KN motif and ankyrin repeat domain-containing protein 2 (KANK2) in Equus caballus

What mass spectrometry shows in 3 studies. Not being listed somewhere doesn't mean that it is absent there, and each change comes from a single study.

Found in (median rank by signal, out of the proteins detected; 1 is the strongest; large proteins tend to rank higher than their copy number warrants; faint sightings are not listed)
  superficial digital flexor tendon	no. 1000 of 4600 (1 study)
  common digital extensor tendon	no. 980 of 3800 (1 study)
  dental pulp	no. 470 of 880 (1 study)
  deep digital flexor tendon	no. 1100 of 3900 (1 study)
  myofibroblasts	no. 1200 of 3200 (1 study)